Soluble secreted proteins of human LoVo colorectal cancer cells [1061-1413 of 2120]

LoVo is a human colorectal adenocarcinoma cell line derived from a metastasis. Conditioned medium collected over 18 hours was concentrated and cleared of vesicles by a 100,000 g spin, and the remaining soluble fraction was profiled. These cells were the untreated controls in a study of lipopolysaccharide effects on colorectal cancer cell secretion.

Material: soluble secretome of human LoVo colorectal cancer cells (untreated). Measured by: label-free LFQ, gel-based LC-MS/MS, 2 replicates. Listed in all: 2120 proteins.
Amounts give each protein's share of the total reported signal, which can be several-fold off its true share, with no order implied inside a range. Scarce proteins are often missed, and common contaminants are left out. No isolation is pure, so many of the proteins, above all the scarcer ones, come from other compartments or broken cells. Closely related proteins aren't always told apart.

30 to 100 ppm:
- AAMP
- AASDHPPT
- ABCE1
- ABHD10
- ABI1
- ACBD3
- ACO2
- ACOT7
- ACSS2
- ACTR1A
- ACYP1
- ADAM15
- ADI1
- ADK
- ADSL
- AIMP2
- AKR7A2
- ANP32E
- AP2A2
- AP2M1
- AP3B1
- APIP
- ARF4
- ARHGAP1
- ARHGDIB
- ARMT1
- ARPC5L
- ASL
- ATP6V1B2
- ATXN10
- B4GALT5/B4GALT6
- B4GAT1
- BAG2
- BCAT2
- BTD
- C11orf54
- C1QBP
- CA12
- CANX/CLGN
- CARHSP1
- CASK
- CASP3
- CAST
- CBFB
- CCDC124
- CCN2
- CFD
- CGREF1
- CHLSN
- CIAO1
- CIAPIN1
- CLINT1
- CLIP1
- CLTB
- CMAS
- CNN2
- COL17A1
- COPS3
- COPS8
- COPZ1
- COX6B1
- CP
- CPOX
- CREG1
- CRIM1
- CRLF3
- CSNK1A1/CSNK1A1L
- CSTF3
- CTBP1
- CTPS1
- CTSS
- CUL2
- CXCL16
- CXCL8
- CYB5A
- CYFIP1
- DBN1
- DCTD
- DCTN2
- DDX21/DDX50
- DDX23
- DDX3X/DDX3Y/DDX4
- DIAPH1
- DIS3
- DNAJA2
- DNAJC8
- DNAJC9
- DNM1L
- DNM2
- DPP9
- DYNLRB1/DYNLRB2
- ECH1
- EEF1E1
- EIF3D
- EIF3H
- EML4
- EPB41L2
- EPDR1
- EPHA1
- EPHB3/EPHA6
- EPS8L1
- ERAP1
- ESYT1
- EXOSC7
- EXT2
- FAM3D
- FAM50A/FAM50B
- FBXO22
- FKBP5
- FTL
- G3BP2
- GALE
- GALNT10/GALNTL6
- GALNT6
- GATD3
- GCHFR
- GCLM
- GFUS
- GMFB
- GMPR2
- GMPS
- GNAS
- GNB1
- GNB2/GNB4/GNB3
- GPC4/GPC6
- GPS1
- GSTT1
- GUK1
- H2BC21/H2BC3/H2BC17/…
- HADH
- HAT1
- HDAC2
- HDDC3
- HDLBP
- HEBP1
- HEBP2
- HGS
- HK1/HK3
- HNRNPH3
- HNRNPUL1
- HNRNPUL2
- HSPA4L
- HSPBP1
- HTRA1
- INTS13
- IPO9
- JPT2
- KIF23
- KPNA3
- KPNA4
- KRAS
- LAMTOR3
- LRRC20
- LRRC47
- LRRFIP1
- LSM3
- LYAR
- LZTFL1
- MAD2L1
- MAPK14
- MARS1
- MATN3
- MCM2
- MELTF
- MEMO1
- METAP2
- MGMT
- MKI67
- MLEC
- MORF4L1
- NAA10/NAA11
- NADSYN1
- NAGA
- NAGK
- NCBP1
- NCR3LG1
- NEDD8
- NEO1
- NHP2
- NIT1
- NNMT
- NOLC1
- NOTCH2/NOTCH2NLA
- NQO2
- NT5C
- NUCB2
- NUDCD1
- NUDCD2
- NUDT1
- NUDT4
- NUP37
- OLFM1
- OXCT1
- PAK2
- PDAP1
- PDLIM1
- PDXP
- PDZD11
- PFDN1
- PGM3
- PGRMC1
- PHF5A
- PITPNA
- PLA2G15
- PLAU
- PLEKHB2
- PLXNB2
- PNPO
- POLR2E
- POLR2G
- PPA2
- PPIC
- PPIL3
- PPM1G
- PPME1
- PPP1CB
- PPP1R14B/LIMK2
- PPP1R7
- PRCP
- PRDX4
- PRPF8
- PRSS22
- PSIP1
- PSMB8
- PSMC4
- PSMC5
- PSMD10
- PSMD14
- PSMD4
- PSMD8
- PSMD9
- PSMG1
- PSMG2
- PSPC1
- PTP4A2
- PTPN11
- PURB/PURG
- PYM1
- QDPR
- RAB10/RAB15
- RAE1
- RBM25
- RECQL
- RNF213
- RO60
- RP2
- RPIA
- RPL10/RPL10L
- RPL17
- RPL18
- RPL18A
- RPL19
- RPL23
- RPL26
- RPL27A
- RPL29
- RPL35A
- RPL9
- RPS10/RPS10P5
- RPS23
- RPS6
- RPUSD2
- RRAS
- RTCB
- RTN4R
- S100A16
- SAE1
- SART3
- SDHA
- SEPTIN8
- SF3A2
- SHMT2
- SHPK
- SLC39A10
- SLITRK6/SLITRK5
- SLK
- SMARCC2
- SMU1
- SNRPB2
- SNRPF
- SNX2
- SNX9
- SPR
- SRM
- SRSF9
- STAM
- STRBP
- SULF2
- SUPT5H
- SUPT6H
- SWAP70
- TATDN1
- TFPI
- THYN1
- TIGAR
- TIMP4
- TIPRL
- TJP2
- TKFC
- TOLLIP
- TPD52
- TPMT
- TRIM25
- TRIP10
- TSG101
- TSKU
- TSPAN8
- TXNDC12
- UAP1
- UBA2
- UBA3
- UBL4A
- UBLCP1
- UBR4
- UCHL5
- UPF1
- USP39
- VAMP7
- VARS1
- VTA1
- WDR5
- WDR77
- WDR82
- WFDC2
- XRN2
- YBX3
- ZBTB8OS
- ZNF207
- ZYX

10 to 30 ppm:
- AHCYL1
- ALDH16A1
- ALDH2
- CBX5
- CDK2/CDK3/CDK15
- CIB1
- CLN5
- COX5B
- CPPED1
- CUL4B
- HAGH
- HIBADH
- HPSE
- IAH1
- INPP1
- MAPK13
- NOP10
- NUDT15
- RBX1
- SDC4
- SRRT
- THRAP3
- TNPO3
- XRCC1